## Proteins of cerebral cortex synaptosomes from wild-type young mice (rows 1–217 of 4776)

Synaptosomes, the resealed nerve terminals isolated from brain homogenate by centrifugation, were prepared from the cerebral cortex of young wild-type mice. These animals served as littermate controls for mice carrying a TrkC point mutation that abolishes its binding to PTPσ, a pairing that helps organize excitatory synapses. Proteins were quantified with isobaric TMTpro labelling.

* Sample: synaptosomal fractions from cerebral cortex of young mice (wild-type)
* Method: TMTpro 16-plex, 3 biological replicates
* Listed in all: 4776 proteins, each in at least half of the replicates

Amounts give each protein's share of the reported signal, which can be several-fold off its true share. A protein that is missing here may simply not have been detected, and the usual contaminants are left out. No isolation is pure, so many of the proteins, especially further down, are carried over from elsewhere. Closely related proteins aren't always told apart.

* Sptan1 Spectrin alpha chain, non-erythrocytic 1 [P16546] [0.97%, annotated in: cytoplasm and cytoskeleton]
* Sptbn1 Spectrin beta chain, non-erythrocytic 1 [Q62261] [0.76%, annotated in: cytoplasm and cytoskeleton]
* Tubb2a/Tubb4a/Tubb5/… Tubulin beta-2A chain [Q7TMM9] [0.73%, annotated in: cytoplasm and cytoskeleton]
* Atp5f1a ATP synthase F(1) complex subunit alpha, mitochondrial [Q03265] [0.67%, annotated in: mitochondrion and cell membrane]
* Atp1a1/Atp1a4/Atp1a3/… Sodium/potassium-transporting ATPase subunit alpha-1 [Q8VDN2] [0.63%, annotated in: cell membrane and basolateral cell membrane]
* Atp1a3 Sodium/potassium-transporting ATPase subunit alpha-3 [Q6PIC6] [0.61%, annotated in: cell membrane]
* Atp5f1b ATP synthase F(1) complex catalytic subunit beta, mitochondrial [P56480] [0.59%, annotated in: mitochondrion]
* Dync1h1 Cytoplasmic dynein 1 heavy chain 1 [Q9JHU4] [0.57%, annotated in: cytoplasm and cytoskeleton]
* Cltc Clathrin heavy chain 1 [Q68FD5] [0.53%, annotated in: cytoplasmic vesicle membrane and membrane]
* Stxbp1 Syntaxin-binding protein 1 [O08599] [0.49%, annotated in: cytoplasm and cytosol]
* Dnm1 Dynamin-1 [P39053] [0.48%, annotated in: cell membrane and membrane]
* Ank2 Ankyrin-2 [Q8C8R3] [0.45%, annotated in: cytoplasm and cytoskeleton]
* Slc25a4 ADP/ATP translocase 1 [P48962] [0.42%, annotated in: mitochondrion and membrane]
* Gapdh Glyceraldehyde-3-phosphate dehydrogenase [P16858] [0.41%, annotated in: cytoplasm and cytosol]
* Vdac1/Vdac3 Non-selective voltage-gated ion channel VDAC1 [Q60932] [0.41%, annotated in: mitochondrion and cell membrane]
* Hspa8 Heat shock cognate 71 kDa protein [P63017] [0.4%, annotated in: cytoplasm and melanosome]
* Hk1 Hexokinase-1 [P17710] [0.39%, annotated in: mitochondrion and cytoplasm]
* Hspd1 60 kDa heat shock protein, mitochondrial [P63038] [0.39%, annotated in: mitochondrion]
* Nsf Vesicle-fusing ATPase [P46460] [0.37%, annotated in: cytoplasm]
* Ncam1 Neural cell adhesion molecule 1 [P13595] [0.37%, annotated in: cell membrane]
* Map2 Microtubule-associated protein 2 [P20357] [0.36%, annotated in: cytoplasm and cytoskeleton]
* Actb/Acta1 Actin, cytoplasmic 1 [P60710] [0.36%, annotated in: cytoplasm and cytoskeleton]
* Mdh2 Malate dehydrogenase, mitochondrial [P08249] [0.36%, annotated in: mitochondrion]
* Aco2 Aconitate hydratase, mitochondrial [Q99KI0] [0.35%, annotated in: mitochondrion]
* Camk2a/Camk2b/Camk2g/… Calcium/calmodulin-dependent protein kinase type II subunit alpha [P11798] [0.32%, annotated in: cytoplasm and synapse]
* Aldoa Fructose-bisphosphate aldolase A [P05064] [0.32%, annotated in: cytoplasm and myofibril]
* Map1b Microtubule-associated protein 1B [P14873] [0.32%, annotated in: cytoplasm and cytoskeleton]
* Tuba1a/Tuba4a Tubulin alpha-1A chain [P68369] [0.31%, annotated in: cytoplasm and cytoskeleton]
* Plec Plectin [Q9QXS1] [0.31%, annotated in: cytoplasm and cytoskeleton]
* Atp1a2 Sodium/potassium-transporting ATPase subunit alpha-2 [Q6PIE5] [0.29%, annotated in: membrane and cell membrane]
* Atp1b1 Sodium/potassium-transporting ATPase subunit beta-1 [P14094] [0.29%, annotated in: cell membrane and apical cell membrane]
* Map1a Microtubule-associated protein 1A [Q9QYR6] [0.29%, annotated in: cytoplasm and cytoskeleton]
* Pkm Pyruvate kinase PKM [P52480] [0.28%, annotated in: cytoplasm and nucleus]
* Slc1a2 Excitatory amino acid transporter 2 [P43006] [0.28%, annotated in: cell membrane]
* Hsp90aa1/Hsp90ab1 Heat shock protein HSP 90-alpha [P07901] [0.28%, annotated in: nucleus and cytoplasm]
* Myo5a Unconventional myosin-Va [Q99104] [0.27%]
* Dpysl2/Crmp1/Dpysl3 Dihydropyrimidinase-related protein 2 [O08553] [0.27%, annotated in: cytoplasm and cytosol]
* Atp2b1 Plasma membrane calcium-transporting ATPase 1 [G5E829] [0.27%, annotated in: cell membrane and basolateral cell membrane]
* Gnao1 Guanine nucleotide-binding protein G(o) subunit alpha [P18872] [0.27%, annotated in: cell membrane and membrane]
* Bsn Protein bassoon [O88737] [0.27%, annotated in: cytoplasm and presynaptic active zone]
* Atp2a2 Sarcoplasmic/endoplasmic reticulum calcium ATPase 2 [O55143] [0.27%, annotated in: endoplasmic reticulum and sarcoplasmic reticulum membrane]
* Tuba8/Tuba1a/Tuba4a Tubulin alpha-8 chain [Q9JJZ2] [0.26%, annotated in: cytoplasm and cytoskeleton]
* Eno1 Alpha-enolase [P17182] [0.26%, annotated in: cytoplasm and cell membrane]
* Got2 Aspartate aminotransferase, mitochondrial [P05202] [0.26%, annotated in: mitochondrion and cell membrane]
* Actbl2/Actb/Acta1 Beta-actin-like protein 2 [Q8BFZ3] [0.26%, annotated in: cytoplasm and cytoskeleton]
* Syn1 Synapsin-1 [O88935] [0.25%, annotated in: synapse and Golgi]
* Hspa5 Endoplasmic reticulum chaperone BiP [P20029] [0.25%, annotated in: endoplasmic reticulum and melanosome]
* Immt MICOS complex subunit Mic60 [Q8CAQ8] [0.25%, annotated in: mitochondrion]
* Hspa9 Stress-70 protein, mitochondrial [P38647] [0.25%, annotated in: mitochondrion and nucleus]
* Ywhae 14-3-3 protein epsilon [P62259] [0.24%, annotated in: nucleus and cytoplasm]
* Atp6v1a V-type proton ATPase catalytic subunit A [P50516] [0.23%, annotated in: cytoplasm and cytosol]
* Cs Citrate synthase, mitochondrial [Q9CZU6] [0.23%, annotated in: mitochondrion]
* Cnp 2',3'-cyclic-nucleotide 3'-phosphodiesterase [P16330] [0.22%, annotated in: membrane and melanosome]
* Ap2a1 AP-2 complex subunit alpha-1 [P17426] [0.22%, annotated in: cell membrane and membrane]
* Glud1 Glutamate dehydrogenase 1, mitochondrial [P26443] [0.22%, annotated in: mitochondrion and endoplasmic reticulum]
* Atp2b2 Plasma membrane calcium-transporting ATPase 2 [Q9R0K7] [0.22%, annotated in: cell membrane and apical cell membrane]
* Myh10 Myosin-10 [Q61879] [0.22%, annotated in: cell projection and lamellipodium]
* Atp2b4/Atp2b1/Atp2b2 Plasma membrane calcium-transporting ATPase 4 [Q6Q477] [0.22%, annotated in: membrane and cell projection]
* Pclo Protein piccolo [Q9QYX7] [0.22%, annotated in: presynaptic active zone]
* Slc25a12/Slc25a13 Electrogenic aspartate/glutamate antiporter SLC25A12, mitochondrial [Q8BH59] [0.21%, annotated in: mitochondrion]
* Cntn1 Contactin-1 [P12960] [0.21%, annotated in: cell membrane]
* Acat1 Acetyl-CoA acetyltransferase, mitochondrial [Q8QZT1] [0.21%, annotated in: mitochondrion]
* Oxct1 Succinyl-CoA:3-ketoacid coenzyme A transferase 1, mitochondrial [Q9D0K2] [0.21%, annotated in: mitochondrion]
* Gls Glutaminase kidney isoform, mitochondrial [D3Z7P3] [0.21%, annotated in: mitochondrion and cytoplasm]
* Ogdh 2-oxoglutarate dehydrogenase complex component E1 [Q60597] [0.21%, annotated in: mitochondrion and nucleus]
* Ckmt1 Creatine kinase U-type, mitochondrial [P30275] [0.21%, annotated in: mitochondrion]
* Gprin1 G protein-regulated inducer of neurite outgrowth 1 [Q3UNH4] [0.21%, annotated in: cell membrane and cell projection]
* Ndufs1 NADH-ubiquinone oxidoreductase 75 kDa subunit, mitochondrial [Q91VD9] [0.2%, annotated in: mitochondrion]
* Ywhaz 14-3-3 protein zeta/delta [P63101] [0.2%, annotated in: cytoplasm and melanosome]
* Opa1 Dynamin-like GTPase OPA1, mitochondrial [P58281] [0.2%, annotated in: mitochondrion]
* Macf1 Microtubule-actin cross-linking factor 1, isoforms 1/2/3/4 [Q9QXZ0] [0.2%, annotated in: cytoplasm and cytoskeleton]
* Syn2 Synapsin-2 [Q64332] [0.2%, annotated in: synapse]
* Srcin1 SRC kinase signaling inhibitor 1 [Q9QWI6] [0.2%, annotated in: cytoplasm and cytoskeleton]
* Gpd2 Glycerol-3-phosphate dehydrogenase, mitochondrial [Q64521] [0.2%, annotated in: mitochondrion]
* Hsp90b1 Endoplasmin [P08113] [0.19%, annotated in: endoplasmic reticulum and sarcoplasmic reticulum lumen]
* Syngap1 Ras/Rap GTPase-activating protein SynGAP [F6SEU4] [0.19%, annotated in: membrane and synapse]
* Atp6v1b2 V-type proton ATPase subunit B, brain isoform [P62814] [0.19%, annotated in: apical cell membrane and melanosome]
* Sdha Succinate dehydrogenase [ubiquinone] flavoprotein subunit, mitochondrial [Q8K2B3] [0.19%, annotated in: mitochondrion]
* Eef1a1/Eef1a2 Elongation factor 1-alpha 1 [P10126] [0.19%, annotated in: cytoplasm and nucleus]
* Ckb Creatine kinase B-type [Q04447] [0.18%, annotated in: cytoplasm and cytosol]
* Dld Dihydrolipoyl dehydrogenase, mitochondrial [O08749] [0.18%, annotated in: mitochondrion and nucleus]
* Dmxl2 DmX-like protein 2 [Q8BPN8] [0.18%, annotated in: cytoplasmic vesicle and secretory vesicle]
* Snap25 Synaptosomal-associated protein 25 [P60879] [0.18%, annotated in: cytoplasm and perinuclear region]
* Pdhb Pyruvate dehydrogenase E1 component subunit beta, mitochondrial [Q9D051] [0.18%, annotated in: mitochondrion]
* Idh3a Isocitrate dehydrogenase [NAD] subunit alpha, mitochondrial [Q9D6R2] [0.18%, annotated in: mitochondrion]
* Stx1b Syntaxin-1B [P61264] [0.17%, annotated in: membrane]
* Vcp Transitional endoplasmic reticulum ATPase [Q01853] [0.17%, annotated in: cytoplasm and cytosol]
* Ppia Peptidyl-prolyl cis-trans isomerase A [P17742] [0.17%, annotated in: cytoplasm and secreted]
* Sucla2 Succinate--CoA ligase [ADP-forming] subunit beta, mitochondrial [Q9Z2I9] [0.17%, annotated in: mitochondrion]
* Atp5f1c ATP synthase F(1) complex subunit gamma, mitochondrial [Q91VR2] [0.17%, annotated in: mitochondrion]
* Uqcrc2 Cytochrome b-c1 complex subunit 2, mitochondrial [Q9DB77] [0.17%, annotated in: mitochondrion]
* Calr Calreticulin [P14211] [0.17%, annotated in: endoplasmic reticulum and cytoplasm]
* Hspa4 Heat shock 70 kDa protein 4 [Q61316] [0.17%, annotated in: cytoplasm]
* Canx Calnexin [P35564] [0.16%, annotated in: endoplasmic reticulum and mitochondrion]
* Ywhah/Ywhaq/Ywhag/… 14-3-3 protein eta [P68510] [0.16%, annotated in: cytoplasm]
* Atp6v0a1 V-type proton ATPase 116 kDa subunit a 1 [Q9Z1G4] [0.16%, annotated in: cytoplasmic vesicle and clathrin-coated vesicle membrane]
* Pfkm ATP-dependent 6-phosphofructokinase, muscle type [P47857] [0.16%, annotated in: cytoplasm and cell projection]
* Ap1b1/Ap2b1 AP-1 complex subunit beta-1 [O35643] [0.16%, annotated in: cytoplasmic vesicle and clathrin-coated vesicle membrane]
* Aldoc/Aldoa Fructose-bisphosphate aldolase C [P05063] [0.16%]
* Tubb4a/Tubb3/Tubb5/… Tubulin beta-4A chain [Q9D6F9] [0.16%, annotated in: cytoplasm and cytoskeleton]
* Basp1 Brain acid soluble protein 1 [Q91XV3] [0.16%, annotated in: cell membrane and cell projection]
* Actn4/Actn1 Alpha-actinin-4 [P57780] [0.16%, annotated in: nucleus and cytoplasm]
* Epb41l3 Band 4.1-like protein 3 [Q9WV92] [0.15%, annotated in: cytoplasm and cytoskeleton]
* Tomm70 Mitochondrial import receptor subunit TOM70 [Q9CZW5] [0.15%, annotated in: mitochondrion]
* Slc1a3 Excitatory amino acid transporter 1 [P56564] [0.15%, annotated in: cell membrane]
* Pdia3 Protein disulfide-isomerase A3 [P27773] [0.15%, annotated in: endoplasmic reticulum and melanosome]
* Camk2b Calcium/calmodulin-dependent protein kinase type II subunit beta [P28652] [0.15%, annotated in: cytoplasm and cytoskeleton]
* Synj1 Synaptojanin-1 [Q8CHC4] [0.15%, annotated in: cytoplasm and perinuclear region]
* Septin5 Septin-5 [Q9Z2Q6] [0.15%, annotated in: cytoplasm and cytoskeleton]
* Rtn4 Reticulon-4 [Q99P72] [0.15%, annotated in: endoplasmic reticulum and cell membrane]
* Ap2a2 AP-2 complex subunit alpha-2 [P17427] [0.15%, annotated in: cell membrane and membrane]
* Gria2 Glutamate receptor 2 [P23819] [0.15%, annotated in: cell membrane and postsynaptic cell membrane]
* Ldhb L-lactate dehydrogenase B chain [P16125] [0.15%, annotated in: cytoplasm and mitochondrion]
* Pgk1 Phosphoglycerate kinase 1 [P09411] [0.15%, annotated in: cytoplasm and cytosol]
* Map6 Microtubule-associated protein 6 [Q7TSJ2] [0.15%, annotated in: cytoplasm and cytoskeleton]
* Ap2m1 AP-2 complex subunit mu [P84091] [0.15%, annotated in: cell membrane and membrane]
* Eef2 Elongation factor 2 [P58252] [0.14%, annotated in: cytoplasm and nucleus]
* Gap43 Neuromodulin [P06837] [0.14%, annotated in: cell membrane and cell projection]
* Gpi Glucose-6-phosphate isomerase [P06745] [0.14%, annotated in: cytoplasm and secreted]
* Snap91 Clathrin coat assembly protein AP180 [Q61548] [0.14%, annotated in: cell membrane and membrane]
* Rab3a/Rab3d Ras-related protein Rab-3A [P63011] [0.14%, annotated in: cytoplasm and cytosol]
* Pdha1 Pyruvate dehydrogenase E1 component subunit alpha, somatic form, mitochondrial [P35486] [0.14%, annotated in: mitochondrion]
* Tufm Elongation factor Tu, mitochondrial [Q8BFR5] [0.14%, annotated in: mitochondrion]
* Vdac2 Non-selective voltage-gated ion channel VDAC2 [Q60930] [0.14%, annotated in: mitochondrion and membrane]
* Rtn3/Rtn1 Reticulon-3 [Q9ES97] [0.14%, annotated in: endoplasmic reticulum and Golgi]
* Atp5pb ATP synthase peripheral stalk subunit b, mitochondrial [Q9CQQ7] [0.14%, annotated in: mitochondrion]
* Dlat Dihydrolipoyllysine-residue acetyltransferase component of pyruvate dehydrogenase complex, mitochondrial [Q8BMF4] [0.14%, annotated in: mitochondrion]
* Septin7 Septin-7 [O55131] [0.13%, annotated in: cytoplasm and chromosome]
* Nefm Neurofilament medium polypeptide [P08553] [0.13%, annotated in: cytoplasm and cytoskeleton]
* Septin6/Septin11 Septin-6 [Q9R1T4] [0.13%, annotated in: cytoplasm and cytoskeleton]
* Hsp90ab1 Heat shock protein HSP 90-beta [P11499] [0.13%, annotated in: cytoplasm and melanosome]
* Slc25a3 Solute carrier family 25 member 3 [Q8VEM8] [0.13%, annotated in: mitochondrion]
* Uba1 Ubiquitin-like modifier-activating enzyme 1 [Q02053] [0.13%, annotated in: cytoplasm and mitochondrion]
* Hsph1/Hspa4/Hspa4l Heat shock protein 105 kDa [Q61699] [0.13%, annotated in: cytoplasm and nucleus]
* Myh9/Myh10 Myosin-9 [Q8VDD5] [0.13%, annotated in: cytoplasm and cytoskeleton]
* Napb Beta-soluble NSF attachment protein [P28663] [0.13%, annotated in: membrane]
* Syt1 Synaptotagmin-1 [P46096] [0.13%, annotated in: cytoplasmic vesicle and secretory vesicle membrane]
* Gnb1/Gnb2 Guanine nucleotide-binding protein G(I)/G(S)/G(T) subunit beta-1 [P62874] [0.13%]
* Ndufv1 NADH dehydrogenase [ubiquinone] flavoprotein 1, mitochondrial [Q91YT0] [0.13%, annotated in: mitochondrion]
* Bdh1 D-beta-hydroxybutyrate dehydrogenase, mitochondrial [Q80XN0] [0.13%, annotated in: mitochondrion]
* Vdac3 Non-selective voltage-gated ion channel VDAC3 [Q60931] [0.12%, annotated in: mitochondrion and membrane]
* Baiap2 BAR/IMD domain-containing adapter protein 2 [Q8BKX1] [0.12%, annotated in: cytoplasm and membrane]
* Gdi1 Rab GDP dissociation inhibitor alpha [P50396] [0.12%, annotated in: cytoplasm and Golgi]
* Ndufs2 NADH dehydrogenase [ubiquinone] iron-sulfur protein 2, mitochondrial [Q91WD5] [0.12%, annotated in: mitochondrion]
* Prkcb Protein kinase C beta type [P68404] [0.12%, annotated in: cytoplasm and nucleus]
* Mdh1 Malate dehydrogenase, cytoplasmic [P14152] [0.12%, annotated in: cytoplasm and cytosol]
* Sh3gl2 Endophilin-A1 [Q62420] [0.12%, annotated in: cytoplasm and membrane]
* Ahcyl1/Ahcyl2 S-adenosylhomocysteine hydrolase-like protein 1 [Q80SW1] [0.12%, annotated in: endoplasmic reticulum and cytoplasm]
* Ctnna2 Catenin alpha-2 [Q61301] [0.12%, annotated in: cell membrane and cytoplasm]
* Aldh5a1 Succinate-semialdehyde dehydrogenase, mitochondrial [Q8BWF0] [0.12%, annotated in: mitochondrion]
* Nckap1 Nck-associated protein 1 [P28660] [0.12%, annotated in: cell membrane and cell projection]
* Slc25a5 ADP/ATP translocase 2 [P51881] [0.12%, annotated in: mitochondrion and membrane]
* Crmp1 Dihydropyrimidinase-related protein 1 [P97427] [0.12%, annotated in: cytoplasm and cytoskeleton]
* Pacsin1 Protein kinase C and casein kinase substrate in neurons protein 1 [Q61644] [0.11%, annotated in: cytoplasm and cell projection]
* Cox4i1 Cytochrome c oxidase subunit 4 isoform 1, mitochondrial [P19783] [0.11%, annotated in: mitochondrion]
* Ppp3ca Protein phosphatase 3 catalytic subunit alpha [P63328] [0.11%, annotated in: cytoplasm and cell membrane]
* Ywhag/Ywhab 14-3-3 protein gamma [P61982] [0.11%, annotated in: cytoplasm and cytosol]
* Atp6v1e1 V-type proton ATPase subunit E 1 [P50518] [0.11%, annotated in: apical cell membrane and cytoplasmic vesicle]
* Ndufs3 NADH dehydrogenase [ubiquinone] iron-sulfur protein 3, mitochondrial [Q9DCT2] [0.11%, annotated in: mitochondrion]
* Atp6v1c1 V-type proton ATPase subunit C 1 [Q9Z1G3] [0.11%, annotated in: cytoplasmic vesicle and secretory vesicle]
* Got1 Aspartate aminotransferase, cytoplasmic [P05201] [0.11%, annotated in: cytoplasm]
* Rab7a Ras-related protein Rab-7a [P51150] [0.11%, annotated in: cytoplasmic vesicle and phagosome membrane]
* Actn1 Alpha-actinin-1 [Q7TPR4] [0.11%, annotated in: cytoplasm and cytoskeleton]
* Fh Fumarate hydratase, mitochondrial [P97807] [0.11%, annotated in: mitochondrion and cytoplasm]
* Tln2 Talin-2 [Q71LX4] [0.11%, annotated in: cytoplasm and cell junction]
* Atp5po ATP synthase peripheral stalk subunit OSCP, mitochondrial [Q9DB20] [0.11%, annotated in: mitochondrion]
* Glul Glutamine synthetase [P15105] [0.11%, annotated in: cytoplasm and cytosol]
* Tpi1 Triosephosphate isomerase [P17751] [0.11%, annotated in: cytoplasm]
* Nptn Neuroplastin [P97300] [0.11%, annotated in: cell membrane and postsynaptic density]
* Slc12a5 Solute carrier family 12 member 5 [Q91V14] [0.11%, annotated in: cell membrane and cell projection]
* Pc Pyruvate carboxylase, mitochondrial [Q05920] [0.11%, annotated in: mitochondrion]
* Anxa6 Annexin A6 [P14824] [0.11%, annotated in: cytoplasm and melanosome]
* Ndufa9 NADH dehydrogenase [ubiquinone] 1 alpha subcomplex subunit 9, mitochondrial [Q9DC69] [0.11%, annotated in: mitochondrion]
* Lrpprc Leucine-rich PPR motif-containing protein, mitochondrial [Q6PB66] [0.11%, annotated in: mitochondrion and nucleus]
* Prkar2b/Prkar2a cAMP-dependent protein kinase type II-beta regulatory subunit [P31324] [0.1%, annotated in: cytoplasm and cell membrane]
* Ctnnb1 Catenin beta-1 [Q02248] [0.1%, annotated in: cytoplasm and nucleus]
* Epb41l1 Band 4.1-like protein 1 [Q9Z2H5] [0.1%, annotated in: cytoplasm and cytoskeleton]
* Rab1a/Rab1b Ras-related protein Rab-1A [P62821] [0.1%, annotated in: Golgi and endoplasmic reticulum]
* Dpysl3 Dihydropyrimidinase-related protein 3 [Q62188] [0.1%, annotated in: cytoplasm and cell projection]
* Rps27a Ubiquitin-ribosomal protein eS31 fusion protein [P62983] [0.1%, annotated in: cytoplasm and nucleus]
* Fasn Fatty acid synthase [P19096] [0.1%, annotated in: cytoplasm and melanosome]
* Dctn1 Dynactin subunit 1 [O08788] [0.1%, annotated in: cytoplasm and cytoskeleton]
* Dclk1 Serine/threonine-protein kinase DCLK1 [Q9JLM8] [0.1%]
* Cand1 Cullin-associated NEDD8-dissociated protein 1 [Q6ZQ38] [0.1%, annotated in: cytoplasm and nucleus]
* Ppp2r1a Serine/threonine-protein phosphatase 2A 65 kDa regulatory subunit A alpha isoform [Q76MZ3] [0.1%, annotated in: cytoplasm and nucleus]
* Wdr7 WD repeat-containing protein 7 [Q920I9] [0.1%]
* P4hb Protein disulfide-isomerase [P09103] [0.1%, annotated in: endoplasmic reticulum and melanosome]
* Hadha Trifunctional enzyme subunit alpha, mitochondrial [Q8BMS1] [0.1%, annotated in: mitochondrion]
* Dpysl5 Dihydropyrimidinase-related protein 5 [Q9EQF6] [0.1%, annotated in: cytoplasm]
* Epb41l2 Band 4.1-like protein 2 [O70318] [0.1%, annotated in: cytoplasm and cytoskeleton]
* Ap2b1 AP-2 complex subunit beta [Q9DBG3] [0.1%, annotated in: cell membrane and membrane]
* Abat 4-aminobutyrate aminotransferase, mitochondrial [P61922] [0.1%, annotated in: mitochondrion]
* Dlst Dihydrolipoyllysine-residue succinyltransferase component of 2-oxoglutarate dehydrogenase complex, mitochondrial [Q9D2G2] [0.1%, annotated in: mitochondrion and nucleus]
* Amph Amphiphysin [Q7TQF7] [0.1%, annotated in: cytoplasmic vesicle and secretory vesicle]
* L1cam Neural cell adhesion molecule L1 [P11627] [0.1%, annotated in: cell membrane and cell projection]
* Itpr1 Inositol 1,4,5-trisphosphate-gated calcium channel ITPR1 [P11881] [0.1%, annotated in: endoplasmic reticulum and cytoplasmic vesicle]
* Dst Dystonin [Q91ZU6] [0.099%, annotated in: cytoplasm and cytoskeleton]
* Sv2a Synaptic vesicle glycoprotein 2A [Q9JIS5] [0.099%, annotated in: presynapse and cytoplasmic vesicle]
* Plcb1 1-phosphatidylinositol 4,5-bisphosphate phosphodiesterase beta-1 [Q9Z1B3] [0.099%, annotated in: nucleus and cytoplasm]
* Shank2 SH3 and multiple ankyrin repeat domains protein 2 [Q80Z38] [0.099%, annotated in: apical cell membrane and cytoplasm]
* Map4 Microtubule-associated protein 4 [P27546] [0.099%, annotated in: cytoplasm and cytoskeleton]
* Tkt Transketolase [P40142] [0.099%]
* Acsl6 Long-chain-fatty-acid--CoA ligase 6 [Q91WC3] [0.098%, annotated in: mitochondrion and peroxisome]
* Letm1 Mitochondrial proton/calcium exchanger protein [Q9Z2I0] [0.098%, annotated in: mitochondrion]
* Rab10/Rab1a/Rab13/… Ras-related protein Rab-10 [P61027] [0.098%, annotated in: cytoplasmic vesicle membrane and Golgi]
* Napa/Napb Alpha-soluble NSF attachment protein [Q9DB05] [0.097%, annotated in: cell membrane]
* Myo18a Unconventional myosin-XVIIIa [Q9JMH9] [0.097%, annotated in: Golgi and cytoplasm]
* Nefl Neurofilament light polypeptide [P08551] [0.097%, annotated in: cell projection and axon]
* Ndufa10 NADH dehydrogenase [ubiquinone] 1 alpha subcomplex subunit 10, mitochondrial [Q99LC3] [0.097%, annotated in: mitochondrion]
* Ryr2 Ryanodine receptor 2 [E9Q401] [0.097%, annotated in: sarcoplasmic reticulum membrane]
* Phb2 Prohibitin-2 [O35129] [0.097%, annotated in: mitochondrion and cytoplasm]
* Suclg1 Succinate--CoA ligase [ADP/GDP-forming] subunit alpha, mitochondrial [Q9WUM5] [0.096%, annotated in: mitochondrion]
* Cacna2d1 Voltage-dependent calcium channel subunit alpha-2/delta-1 [O08532] [0.096%, annotated in: membrane and cell membrane]
* Slc3a2 Amino acid transporter heavy chain SLC3A2 [P10852] [0.096%, annotated in: apical cell membrane and cell membrane]
* Hspa4l Heat shock 70 kDa protein 4L [P48722] [0.096%, annotated in: cytoplasm and nucleus]
* Slc8a2 Sodium/calcium exchanger 2 [Q8K596] [0.096%, annotated in: cell membrane and basolateral cell membrane]
* Ina Alpha-internexin [P46660] [0.095%]

Spectrins, tubulin and Na+/K+-ATPase subunits lead the list, together with the vesicle-cycle machinery of the nerve terminal: clathrin, dynamin-1, Munc18-1 (Stxbp1), NSF and synapsin-1. Mitochondrial proteins such as ATP synthase, ADP/ATP translocase, VDAC1 and Mic60 are prominent, reflecting the mitochondria that synaptosomes contain. The astrocytic glutamate transporter Slc1a2 ranks highly, a sign that glial membranes co-purify in this crude fraction.